Liver metabolite changes in mice after repeated 10% carbon tetrachloride injections

Mice received 10% carbon tetrachloride (CCl4) in olive oil by intraperitoneal injection three times a week, and their livers were compared with those of olive-oil-treated controls. Cytochrome P450 2E1 in hepatocytes turns CCl4 into a trichloromethyl radical that starts lipid peroxidation and cell death, and repeated dosing models chronic liver injury. Tissue was collected 24 h after the last dose and profiled by targeted negative-mode LC-MS/MS.

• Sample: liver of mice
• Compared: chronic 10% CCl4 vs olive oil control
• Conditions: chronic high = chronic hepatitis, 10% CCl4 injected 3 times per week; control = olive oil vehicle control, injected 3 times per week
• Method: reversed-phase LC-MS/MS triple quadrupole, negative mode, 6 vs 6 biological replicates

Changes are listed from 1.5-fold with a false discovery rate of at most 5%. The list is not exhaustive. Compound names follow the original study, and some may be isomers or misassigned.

Of 27 compounds tested, 6 were higher and 5 lower in “chronic high” than in “control”.

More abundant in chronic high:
Molecule	Fold
Citraconic acid	7.2×
Malic acid	3×
Allantoin	2.4×
Glucose 6-phosphate	2.3×
Glutaric acid	2×
Isocitric acid	1.7×

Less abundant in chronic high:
Name	Fold
Tauroursodeoxycholic acid	3.3×
Taurochenodeoxycholic acid	3.1×
Taurodeoxycholic acid	3.1×
Malonic acid	2.1×
Azelaic acid	2×

Taurine-conjugated bile acids decrease about threefold. Malonic and azelaic acid fall about twofold, and azelaic acid is a dicarboxylic acid that can come from fatty-acid oxidation. Malate, allantoin and glucose 6-phosphate rise more than twofold.